## Lipid composition of kidney from wild-type C57BL/6J mice (negative-mode lipidomics) (rows 1–244 of 488)

Kidneys from young adult male C57BL/6J mice were extracted and analysed by reversed-phase LC-MS/MS in negative ion mode, with lipids annotated by MS-DIAL 4. Negative mode captures free fatty acids, anionic phospholipids, ceramides and sulfatides.

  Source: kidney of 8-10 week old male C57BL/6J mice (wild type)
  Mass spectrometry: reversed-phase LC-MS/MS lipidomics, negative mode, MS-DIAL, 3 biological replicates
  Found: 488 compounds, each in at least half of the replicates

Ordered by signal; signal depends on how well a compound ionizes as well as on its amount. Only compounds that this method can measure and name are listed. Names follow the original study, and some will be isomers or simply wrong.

  FA 16:0
  FA 18:1
  FA 18:2
  FA 18:0
  FA 22:6
  PE 18:0_20:4
  FA 20:4
  Cer 18:2;O2/24:0
  SM 18:1;O2/24:0
  FA 16:1
  PI 18:0_20:4
  Cer 18:1;O2/24:0
  PC 16:0_22:6
  PE 16:0_22:6
  FA 20:1
  SM 18:1;O2/16:0
  PE 18:1_20:4
  PE 16:0_20:4
  PC O-16:0/22:6
  PE 18:0_22:6
  PC 16:0_18:2
  FA 18:3
  Cer 18:1;O2/16:0
  PI 18:0_22:6
  FA 20:5
  PC 16:0_16:0
  PE O-16:1/20:4
  PC 16:0_18:1
  FA 22:5
  PS 18:0_20:4
  PG 16:0_18:1
  FA 14:0
  PE O-18:1/22:6
  Cer 18:1;O2/22:0
  LPC 16:0
  CL 18:2_18:2_18:2_18:2
  PE O-16:1/22:6
  PI 18:0_20:3
  PC 16:0_20:4
  PE O-18:2/22:6
  PE 18:1_22:6
  PC 18:0_22:6
  CL 18:1_18:2_18:2_18:2
  PE O-18:3_22:6
  PC 18:0_18:2
  SM 18:1;O2/24:1
  Cer 18:1;O2/23:0
  PI 16:0_22:6
  FA 20:3
  PC 18:2_22:6
  PC 18:0_20:4
  PE O-18:1/20:4
  Cer 18:2;O2/16:0
  LPC 18:0
  LPE 18:0
  SM 14:2;O2/20:0
  PE O-16:1/22:5
  PI 16:0_20:4
  PE 18:1_18:2
  FA 20:2
  PS 18:0_22:6
  CL 18:2_18:2_18:2_20:3
  FA 22:1
  Cer 20:1;O3/23:1;O
  PI 18:1_20:4
  Cer 18:2;O2/24:1
  PE 18:0_18:2
  FA 17:0
  PS 16:0_20:4
  PC 18:1_18:2
  PS 18:0_18:1
  PE O-16:1/18:1
  PG 22:6_22:6
  CL 18:1_18:2_18:2_20:3
  PC 18:0_18:1
  CL 18:1_18:2_18:1_18:2
  PC 16:0_20:5
  PE 18:0_20:5
  PI 18:0_18:2
  PS 16:0_22:6
  SM 18:1;O2/22:0
  PE 16:0_18:2
  PC 18:2_18:2
  PC 16:0_22:5
  PS 18:0_18:2
  LPI 18:0
  PE 18:2_22:6
  PC 18:0_20:3
  PS 18:0_20:5
  PE O-18:2/18:2
  Cer-NP t18:0/24:0
  PE 16:0_20:5
  PE O-16:1/20:5
  PC 18:2_20:4
  SHexCer 38:1;O3
  PC 16:0_18:0
  PE 18:1_20:5
  HexCer 18:1;O2/24:0
  CL 18:2_18:2_18:2_22:6
  FA 17:1
  LPS 18:0
  FA 20:0
  SHexCer 34:1;O2
  SM 18:1;O2/23:0
  CL 18:1_18:2_18:2_22:6
  LPE 16:0
  PE 16:0_18:1
  PI 16:0_18:2
  FA 15:0
  PI 18:0_22:5
  CL 18:2_18:2_18:2_20:4
  LPE 18:1
  Cholesterol sulfate
  Cer 18:2;O2/22:0
  SM 18:2;O2/24:1
  PS 18:0_20:3
  FA 24:1
  FA 22:4
  FA 24:5
  CL 18:1_18:2_18:1_20:3
  PE 16:1_22:6
  LPE 20:4
  PC 16:0_16:1
  FA 19:1
  PS 18:0_22:5
  LPE 22:6
  LPC 22:6
  SHexCer 34:2;O2
  PC 20:4_22:6
  PE O-18:1_18:2
  Cer 18:2;O2/23:1;O
  PE 18:0_18:1
  PC 18:1_22:6
  FA 24:0
  FA 16:2
  PC O-18:1/22:6
  PI 16:0_20:3
  PE 18:0_22:5
  CL 18:2_18:2_18:2_20:5
  FA 24:6
  PE 18:0_20:3
  PG 16:0_18:2
  PC O-18:1/16:0
  FA 19:0
  PI 18:1_18:2
  PE O-18:1_20:5
  PE O-18:3_20:4
  PC 17:0_22:6
  SM 14:1;O2/24:0
  LPC O-16:0
  Cer 18:0;O2/16:0
  LPC 18:2
  PC O-14:0/22:6
  FA 14:1
  Cer 20:1;O2/24:0
  Cer 18:1;O2/20:0
  LPE O-16:1
  PE O-18:2/20:5
  PE O-16:1/18:2
  Cer 18:1;O2/18:0
  PC O-18:2/22:6
  Cer 18:0;O3/24:1
  Cer 18:0;O3/23:0
  PE 18:2_18:2
  Cer 18:2;O2/25:0
  FA 22:0
  LPC 18:1
  PE 17:0_20:4
  PC O-18:0/22:6
  Cer 18:1;O2/25:0
  PI O-16:0/20:4
  Hex2Cer 42:1;O2
  PG 16:0_16:0
  PS 16:0_18:2
  PE O-17:1/22:6
  HexCer 18:0;O3/22:0;O
  CL 16:0_18:2_18:2_18:2
  SM 18:2;O2/22:0
  FA 18:4
  PC 16:1_18:2
  LPE O-18:1
  PS 16:0_20:5
  PC O-16:1/20:4
  PC O-16:1/22:6
  Cer 18:0;O3/22:0
  HexCer 16:1;O2/26:0;O
  CL 16:0_18:1_18:2_18:2
  PI 16:0_18:0
  PC O-16:0/20:4
  CL 16:1_18:2_18:2_18:2
  PG 18:0_20:4
  LPI 20:4
  HexCer 19:0;O2/23:0;O
  PG 18:2_22:6
  PC 18:0_20:2
  LPC 20:4
  LPS 20:4
  SM 42:1;O3
  PS 18:1_18:2
  Cer 18:2;O2/23:0
  Cer 18:2;O2/24:2
  PC O-16:0/22:5
  PC 20:1_18:2
  HexCer 18:0;O3/24:0;O
  PC 16:0_18:3
  SM 18:2;O2/23:0
  Hex2Cer 34:2;O2
  PI 18:0_18:1
  CL 16:0_18:1_18:1_18:2
  PC O-18:3/22:6
  PE O-18:2/22:5
  LPE O-18:2
  SM 40:0;O3
  PI 16:0_20:5
  PG 18:0_18:1
  PE O-16:1/22:4
  CL 18:2_20:2_18:2_20:3
  PI 17:0_20:4
  PE 18:1_22:5
  PI O-16:0/22:6
  PC 24:0_20:4
  PS 18:1_22:6
  PE 19:0_20:4
  Cholic acid
  CL 18:2_18:2_18:2_18:3
  PS 19:0_22:5
  CL 38:4_40:8
  SM 42:0;O3
  PC O-16:0/16:0
  PC 39:5
  Cer 18:2;O2/26:0
  LPS 16:0
  CL 38:7_40:8
  PE O-18:1/22:5
  SM 36:1;O2
  Cer 18:1;O2/22:0;O
  SM 44:2;O2
  PC 18:0_22:5
  PG 16:0_22:6
  Hex2Cer 34:1;O2
  Hex2Cer 42:2;O2
  PS 40:7
  PE O-18:1/18:1
  LPE 18:2

Free fatty acids head the list, with arachidonate- and DHA-containing phosphatidylethanolamines and phosphatidylinositols, ceramides and sphingomyelins close behind. Sulfatides (SHexCer), which are abundant in renal tubules, are detected. The few bile acids found likely come from circulating blood in the tissue.